# EPN1, Epsin-1 in Homo sapiens [Q9Y6I3] (entries 1 to 266 of 798)

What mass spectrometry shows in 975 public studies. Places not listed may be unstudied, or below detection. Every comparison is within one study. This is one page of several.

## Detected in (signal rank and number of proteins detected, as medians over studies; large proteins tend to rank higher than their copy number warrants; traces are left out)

- perirhinal cortex  rank 460 of 4900 (1 study)
- carotid atherosclerotic plaque  rank 460 of 4400 (1 study)
- CA1 region of hippocampus  rank 600 of 5300 (1 study)
- premotor cortex  rank 530 of 3700 (1 study)
- entorhinal cortex  rank 610 of 4800 (1 study)
- amygdala  rank 410 of 1700 (1 study)
- frontal cortex  rank 630 of 3500 (6 studies, 570 to 950)
- motor cortex  rank 610 of 3000 (1 study)
- dorsolateral prefrontal cortex  rank 600 of 2800 (1 study)
- neural retina  rank 320 of 810 (1 study)
- prefrontal cortex  rank 460 of 1600 (3 studies, 430 to 950)
- hippocampus  rank 790 of 4100 (4 studies, 690 to 910)
- cancer-associated fibroblasts  rank 1000 of 6700 (2 studies, 960 to 1100)
- cerebral cortex  rank 930 of 5500 (5 studies, 550 to 1600)
- dental pulp stem cells  rank 850 of 4400 (1 study)
- spleen  rank 750 of 3200 (1 study)
- HFFF2 cells  rank 1100 of 6700 (1 study)
- epithelial cells  rank 720 of 2900 (1 study)
- synovial fibroblasts  rank 870 of 4100 (2 studies, 620 to 1100)
- temporal cortex  rank 960 of 4800 (2 studies, 840 to 1100)
- melanoma tumor  rank 760 of 2700 (1 study)
- dorsal subventricular zone  rank 410 of 770 (1 study)
- middle temporal gyrus  rank 850 of 3200 (1 study)
- occipital cortex  rank 950 of 3800 (1 study)
- brain  rank 1100 of 4700 (5 studies, 630 to 1600)
- JJN-3 cells  rank 1500 of 8400 (1 study)
- lateral ganglionic eminence  rank 450 of 770 (1 study)
- sensorimotor cortex  rank 920 of 3200 (1 study)
- subplate  rank 470 of 830 (1 study)
- HMEC-1 cells  rank 950 of 3300 (1 study)
- HEK293T cells (Homo sapiens with Severe acute respiratory syndrome coronavirus 2)  rank 1200 of 5200 (1 study)
- parietal cortex  rank 1000 of 3700 (1 study)
- pleura  rank 1200 of 5500 (1 study)
- H1975 cells  rank 940 of 3000 (1 study)
- temporal lobe  rank 1100 of 3800 (1 study)
- lentoid bodies  rank 1600 of 8700 (1 study)
- HMy2.C1R cells  rank 1500 of 7700 (1 study)
- QH cells  rank 1100 of 3500 (1 study)
- cervical squamous cell carcinoma cells  rank 1400 of 6300 (1 study)
- SGBS preadipocytes  rank 920 of 2600 (1 study)
- glomerulus  rank 770 of 1800 (2 studies, 670 to 880)
- kidney tubulointerstitium  rank 1500 of 6800 (1 study)
- spinal cord  rank 540 of 820 (1 study)
- articular chondrocytes  rank 1600 of 7200 (1 study)
- osteoblasts  rank 1600 of 7100 (1 study)
- induced neurons  rank 1500 of 6400 (5 studies, 1000 to 4100)
- duodenum  rank 650 of 1200 (1 study)
- glioblastoma tumor  rank 1100 of 3100 (1 study)
- Ewing sarcoma cells  rank 1600 of 7300 (1 study)
- skin organoid epidermis  rank 1600 of 7100 (1 study)
- proximal tubular epithelial cells  rank 1500 of 6400 (1 study)
- bone marrow mesenchymal stromal cells  rank 1400 of 4800 (2 studies, 1300 to 1400)
- 2-cell embryo  rank 1500 of 6100 (1 study)
- iPSC-derived dopaminergic neurons  rank 1900 of 8800 (1 study)
- right atrium  rank 1400 of 5200 (2 studies, 1400 to 1500)
- skeletal muscle myotubes  rank 1200 of 3400 (2 studies, 1100 to 1300)
- cancer cell lines  rank 1700 of 6900 (2 studies, 1500 to 1900)
- cerebellum  rank 1300 of 3700 (5 studies, 800 to 1700)
- MRC-5 cells  rank 1400 of 4700 (2 studies, 1300 to 1600)
- NLF cells  rank 1200 of 3600 (1 study)
- foreskin fibroblasts  rank 1500 of 5100 (2 studies, 1300 to 1600)
- substantia nigra  rank 1500 of 4800 (3 studies, 450 to 1500)
- NCI-H1975 cells  rank 1900 of 7900 (1 study)
- HFFF2 cells (Homo sapiens with Human betaherpesvirus 5)  rank 1700 of 6800 (1 study)
- germinal vesicle oocytes  rank 1700 of 6000 (1 study)
- blood platelets  rank 1300 of 3700 (2 studies, 1200 to 1400)
- cerebellar cortex  rank 720 of 1100 (2 studies, 530 to 920)
- meningioma  rank 1000 of 2100 (1 study)
- BJ-5ta cells  rank 1700 of 6400 (1 study)
- NBL-S cells  rank 1400 of 3900 (1 study)
- aortic smooth muscle cells  rank 1600 of 5300 (1 study)
- hippocampal graft (Homo sapiens with Mus musculus)  rank 1900 of 7600 (1 study)
- cartilage chondrocytes  rank 1200 of 3100 (1 study)
- IMR-90 cells  rank 1900 of 7500 (1 study)
- left atrium  rank 1600 of 5300 (1 study)
- intestine  rank 1100 of 2400 (2 studies, 810 to 1300)
- myoblasts  rank 1300 of 3400 (1 study)
- MRC-5 cells (Homo sapiens with Simian adenovirus Y25 with Severe acute respiratory syndrome coronavirus 2)  rank 1700 of 5900 (1 study)
- HFFF-TERT fibroblasts (Homo sapiens with human cytomegalovirus)  rank 1700 of 5800 (1 study)
- myoblasts (Homo sapiens with Zika virus)  rank 1300 of 3300 (1 study)
- SK-MEL-147 cells  rank 2000 of 8000 (1 study)
- pelvis bone marrow  rank 1700 of 5500 (1 study)
- Flp-In 293 cells  rank 2000 of 7700 (1 study)
- HUVEC-CS cells  rank 1800 of 5900 (1 study)
- blastocyst  rank 1700 of 5800 (1 study)
- iPSC-derived astrocytes (Homo sapiens with JC polyomavirus)  rank 2000 of 7600 (1 study)
- SKOV3-IP1 cells  rank 1800 of 6300 (1 study)
- induced pluripotent stem cells  rank 1900 of 7200 (15 studies, middle half 1600 to 2600)
- HCA2 fibroblasts  rank 1000 of 2000 (1 study)
- mesangial cells  rank 1900 of 6800 (1 study)
- embryonic stem cells  rank 2000 of 7100 (6 studies, 1600 to 4200)
- olfactory bulb  rank 1200 of 2700 (1 study)
- MV4-11 cells  rank 1900 of 6300 (6 studies, 770 to 3000)
- LX-2 cells  rank 2000 of 7300 (2 studies, 1200 to 2900)
- glioblastoma cells  rank 2000 of 6800 (4 studies, 1100 to 2900)
- SK-MEL-28 cells  rank 2500 of 11000 (1 study)
- white matter  rank 1400 of 3600 (3 studies, 1000 to 2200)
- meninges  rank 1200 of 2400 (1 study)
- A-498 cells  rank 2100 of 7400 (1 study)
- iPSC-derived retinal pigment epithelium  rank 2100 of 7600 (1 study)
- bone marrow plasma cells  rank 1500 of 3900 (1 study)
- UM-UC-3 cells  rank 1700 of 5200 (1 study)
- giant cell tumor of bone cells  rank 2000 of 7000 (1 study)
- HEK293 Flp-In cells  rank 2200 of 8400 (1 study)
- HFF-1 cells (Homo sapiens with Human betaherpesvirus 5)  rank 1700 of 5100 (1 study)
- A549 cells (Homo sapiens with Influenza B virus)  rank 1800 of 5300 (1 study)
- monocytes  rank 1500 of 3900 (1 study)
- bone marrow mesenchymal progenitor cells  rank 1400 of 3500 (1 study)
- kidney tubular epithelial cells  rank 2400 of 9200 (1 study)
- 3D bone model  rank 1400 of 3300 (1 study)
- dermal fibroblasts  rank 1800 of 5700 (9 studies, middle half 1400 to 2300)
- bronchial epithelial cells  rank 1800 of 5500 (1 study)
- BeWo b30 cells  rank 1600 of 4000 (1 study)
- transplanted colon organoids  rank 1700 of 4700 (1 study)
- intestinal epithelial cell monolayers  rank 1800 of 5500 (1 study)
- pluripotent stem cell-derived neurons  rank 1600 of 4100 (1 study)
- TT cells  rank 2200 of 8100 (1 study)
- COR-L24 cells  rank 2300 of 8500 (1 study)
- tonsil  rank 1800 of 5000 (1 study)
- bladder cancer cell lines  rank 1800 of 4900 (1 study)
- skin fibroblasts  rank 1600 of 4100 (9 studies, middle half 1400 to 1800)
- mesenchymal stem cells  rank 2000 of 6300 (3 studies, 2000 to 2400)
- H4 cells  rank 1800 of 5100 (1 study)
- A549-ACE2 cells  rank 2000 of 6000 (2 studies, 1800 to 2100)
- MDA-MB-436 cells  rank 1000 of 1600 (1 study)
- monocyte-derived mature dendritic cells  rank 1600 of 3900 (1 study)
- mature monocyte-derived dendritic cells  rank 1600 of 3800 (1 study)
- bronchial epithelial cells (Homo sapiens with Severe acute respiratory syndrome-related coronavirus)  rank 1900 of 5400 (1 study)
- aortic endothelial cells  rank 2400 of 8600 (1 study)
- heart left ventricle  rank 2100 of 6800 (2 studies)
- luminal progenitor cells  rank 2000 of 5800 (1 study)
- NCH82 cells  rank 1300 of 2600 (1 study)
- trophectoderm stem cells  rank 1400 of 3000 (1 study)
- cortical organoids  rank 1800 of 4900 (4 studies, 1000 to 2000)
- synovial membrane  rank 2200 of 7000 (1 study)
- SK-N-SH cells (Homo sapiens with Severe acute respiratory syndrome coronavirus 2)  rank 1800 of 4600 (1 study)
- glomeruli  rank 1600 of 4000 (2 studies, 750 to 2500)
- pericytes (Homo sapiens with Severe acute respiratory syndrome coronavirus 2)  rank 2100 of 6500 (1 study)
- double-positive cells  rank 2000 of 5800 (1 study)
- neurons  rank 2000 of 5800 (1 study)
- intestinal organoid monolayers (Homo sapiens with microbial community)  rank 2100 of 6300 (1 study)
- ARPE-19 cells  rank 2100 of 6600 (2 studies, 1800 to 2400)
- neural progenitor cells  rank 2300 of 7300 (3 studies, 2100 to 3000)
- nasal mucosa  rank 1700 of 4000 (1 study)
- TIG-3 cells  rank 2200 of 6700 (1 study)
- mitral valve  rank 1400 of 3000 (1 study)
- bronchial epithelial cells (Homo sapiens with Severe acute respiratory syndrome coronavirus 2)  rank 1900 of 5400 (1 study)
- aortic valve  rank 1600 of 3800 (1 study)
- HK-2 cells (Homo sapiens with Severe acute respiratory syndrome coronavirus 2)  rank 1700 of 4300 (1 study)
- pericytes (Homo sapiens with Human immunodeficiency virus 1 with Severe acute respiratory syndrome coronavirus 2)  rank 2100 of 6500 (1 study)
- lung endothelial cells  rank 2500 of 8500 (1 study)
- oral squamous cell carcinoma tissue  rank 1100 of 1700 (1 study)
- diffuse intrinsic pontine glioma cells  rank 1500 of 3300 (1 study)
- iPS cells  rank 1700 of 3800 (4 studies, 1400 to 2600)
- choroid plexus organoids  rank 2100 of 6300 (1 study)
- pancreatic duct-like organoids  rank 1900 of 5000 (2 studies, 1700 to 2100)
- SK-N-BE(2) cells  rank 2200 of 6800 (2 studies, 1900 to 2500)
- endothelial colony forming cells  rank 2500 of 8300 (1 study)
- liver endothelial cells  rank 2500 of 8400 (1 study)
- BT-549 cells  rank 2100 of 5900 (4 studies, 1100 to 3100)
- Hs 578T cells  rank 2000 of 5600 (2 studies, 1500 to 2600)
- GSC456 glioblastoma stem cells  rank 2300 of 7000 (1 study)
- gastric cancer cell lines  rank 2400 of 7500 (1 study)
- jejunal enterocytes  rank 2100 of 6200 (1 study)
- lung adenocarcinoma cells  rank 2300 of 7100 (2 studies, 2300 to 2400)
- HCCLM3 cells  rank 2100 of 5800 (1 study)
- mammary epithelial and breast cancer cell lines  rank 1800 of 4300 (1 study)
- pancreatic cancer cell lines  rank 1600 of 3500 (1 study)
- A549 cells  rank 2200 of 6300 (28 studies, middle half 1800 to 2500)
- PANC-1 and stellate cell co-culture  rank 1200 of 2000 (1 study)
- WI-38 cells  rank 1400 of 2500 (1 study)
- C-28/I2 cells  rank 1700 of 3800 (1 study)
- cardiac endothelial cells  rank 2500 of 8400 (1 study)
- Panc-1 cells  rank 2200 of 6200 (6 studies, 1100 to 3400)
- SaOS-2 cells  rank 2000 of 5400 (2 studies)
- fibroblasts  rank 2300 of 6800 (5 studies, 1100 to 3100)
- glioblastoma stem cells  rank 1500 of 2900 (2 studies, 1400 to 1600)
- myotubes  rank 1700 of 3700 (2 studies)
- A549-ACE2 cells (Homo sapiens with Severe acute respiratory syndrome coronavirus 2)  rank 2100 of 5700 (3 studies, 1700 to 3600)
- BT-474 cells  rank 2200 of 6100 (3 studies, 1200 to 3200)
- NCI-H660 cells  rank 2700 of 9500 (1 study)
- heart  rank 1800 of 4200 (3 studies, 1100 to 2600)
- GP2d cells  rank 2300 of 6700 (1 study)
- SK-OV-3 cells  rank 1900 of 4400 (2 studies, 1500 to 2300)
- microglia  rank 2400 of 7200 (1 study)
- SH-SY5Y cells  rank 2400 of 7300 (14 studies, middle half 2000 to 2800)
- A549 cells (Homo sapiens with Influenza A virus)  rank 2400 of 7100 (4 studies, 2300 to 3400)
- blood outgrowth endothelial cells  rank 2600 of 8300 (1 study)
- bone marrow mesenchymal stem cells  rank 2100 of 5500 (2 studies, 1800 to 2400)
- SK-MEL-2 cells  rank 2300 of 6600 (1 study)
- Calu-3 cells (Homo sapiens with Severe acute respiratory syndrome coronavirus 2)  rank 2400 of 7400 (4 studies, 2200 to 3000)
- PC-3 cells  rank 2300 of 6600 (8 studies, middle half 2100 to 2600)
- monocyte-derived macrophages  rank 2200 of 5700 (7 studies, 1800 to 4300)
- cultured breast cell line  rank 2400 of 6900 (1 study)
- adipose-derived stem cells  rank 1600 of 3100 (1 study)
- cardiac fibroblasts  rank 1600 of 3200 (2 studies, 1600 to 1700)
- Huh7 cells  rank 2500 of 7400 (9 studies, middle half 2300 to 3400)
- SK-N-BE(2)-C cells  rank 2000 of 4700 (1 study)
- liver spheroids  rank 2200 of 5900 (1 study)
- medulla oblongata  rank 1600 of 2900 (1 study)
- olfactory neuroepithelial cells  rank 1600 of 2900 (1 study)
- coronary artery smooth muscle cells  rank 1800 of 3600 (2 studies, 1700 to 1800)
- telencephalic organoids  rank 2200 of 5900 (1 study)
- colon cancer cells  rank 2300 of 6100 (1 study)
- meibomian gland carcinoma cells  rank 1800 of 3800 (1 study)
- MDA-MB-468 cells  rank 2400 of 6700 (3 studies, 1800 to 3900)
- left ventricle  rank 2100 of 5000 (5 studies, 1400 to 2700)
- internal thoracic artery endothelial cells  rank 1600 of 3000 (1 study)
- brainstem organoids  rank 1600 of 3000 (1 study)
- kidney cortex  rank 2000 of 4600 (2 studies, 2000 to 2100)
- trophectoderm-like cells  rank 2700 of 8600 (1 study)
- stem cell-derived cerebral organoids  rank 2200 of 5600 (1 study)
- MO3.13 cells  rank 1500 of 2600 (2 studies, 1200 to 1800)
- A1847 cells  rank 2000 of 4400 (1 study)
- OE33 cells  rank 1800 of 3700 (1 study)
- H1944 cells  rank 1500 of 2700 (1 study)
- kidney endothelial cells  rank 2700 of 8500 (1 study)
- brain endothelial cells  rank 2700 of 8500 (1 study)
- cerebral organoids  rank 2200 of 5700 (8 studies, middle half 1700 to 2600)
- iPSC-derived midbrain dopaminergic neurons  rank 2400 of 6800 (2 studies, 1900 to 3000)
- MDA-MB-231 cells  rank 2200 of 5700 (21 studies, middle half 2100 to 2800)
- MDA-MB-415 cells  rank 1900 of 4000 (1 study)
- renal proximal tubular epithelial cells  rank 2600 of 7500 (1 study)
- A549 cells (Homo sapiens with Severe acute respiratory syndrome coronavirus 2)  rank 1900 of 4100 (4 studies, 1400 to 2100)
- SNU-387 cells  rank 2400 of 6300 (2 studies, 1500 to 3200)
- iPSC-derived macrophages  rank 2500 of 7200 (2 studies, 1900 to 3100)
- platelets  rank 1800 of 3500 (4 studies, 1300 to 2400)
- A549 cells (Homo sapiens with Simian adenovirus Y25 with Severe acute respiratory syndrome coronavirus 2)  rank 2400 of 6400 (1 study)
- BT40 cells  rank 2000 of 4600 (1 study)
- U-87 MG cells  rank 2700 of 7900 (2 studies, 2600 to 2700)
- tumor  rank 2400 of 6200 (1 study)
- colorectal cancer organoids  rank 2400 of 6200 (3 studies, 1100 to 3400)
- pluripotent stem cells  rank 2300 of 5600 (1 study)
- SUM159PT cells  rank 2400 of 6000 (4 studies, 1700 to 2900)
- A549-ACE2 cells (Homo sapiens with Severe acute respiratory syndrome-related coronavirus)  rank 2300 of 5700 (1 study)
- left ventricle myocardium  rank 1600 of 2700 (1 study)
- A549-hACE2 cells (Homo sapiens with Severe acute respiratory syndrome coronavirus 2)  rank 2500 of 6700 (1 study)
- H226 cells  rank 1700 of 3100 (1 study)
- HUVEC  rank 2500 of 6500 (5 studies, 2000 to 3200)
- soleus muscle  rank 2100 of 4700 (2 studies, 1900 to 2300)
- pancreatic islets  rank 2100 of 4700 (3 studies, 1400 to 3500)
- neural stem cells  rank 2800 of 8400 (2 studies, 2700 to 2900)
- colon  rank 2100 of 4500 (4 studies, 1600 to 3200)
- iPSC-derived midbrain progenitor cells  rank 2500 of 6700 (1 study)
- AC16 cells (Homo sapiens with Severe acute respiratory syndrome coronavirus 2)  rank 2000 of 4400 (1 study)
- THP-1 cells (Homo sapiens with Mycobacterium marinum)  rank 1700 of 3100 (1 study)
- A431 cells  rank 2800 of 7900 (3 studies, 2700 to 3500)
- THP-1 macrophages  rank 2200 of 5200 (6 studies, 1100 to 2400)
- A2780 cells  rank 2700 of 7300 (3 studies, 1200 to 3400)
- A549-hACE2 cells  rank 2500 of 6700 (1 study)
- renal proximal tubular epithelial cells (Homo sapiens with BK polyomavirus)  rank 2700 of 7500 (1 study)
- Tig120 fibroblasts  rank 1800 of 3500 (1 study)
- dermal microvascular endothelial cells  rank 2600 of 6700 (2 studies, 2200 to 2900)
- Ramos cells  rank 2300 of 5500 (4 studies, 1900 to 3000)
- induced hepatocytes  rank 2400 of 5900 (1 study)
- astrocytes (Homo sapiens with Human immunodeficiency virus 1 with Severe acute respiratory syndrome coronavirus 2)  rank 2300 of 5600 (1 study)
- skull bone marrow  rank 2100 of 4300 (1 study)
- MelJuSo cells  rank 2600 of 6700 (1 study)
- HFFF-TERT fibroblasts  rank 2600 of 6900 (2 studies, 1900 to 3300)
- hTERT RPE-1 cells  rank 2600 of 7100 (3 studies, 1600 to 3100)
- THP-1 macrophages (Homo sapiens with Vaccinia virus)  rank 2700 of 7200 (1 study)
- esophagus  rank 2400 of 5800 (3 studies, 1700 to 3100)
- HAP1 cells  rank 2700 of 7100 (10 studies, middle half 2500 to 2800)
- 1321N1 cells  rank 3300 of 11000 (1 study)
- metastatic pancreatic ductal adenocarcinoma tumor  rank 2600 of 7000 (1 study)
- U1 cells (Homo sapiens with Human immunodeficiency virus 1)  rank 2500 of 6400 (1 study)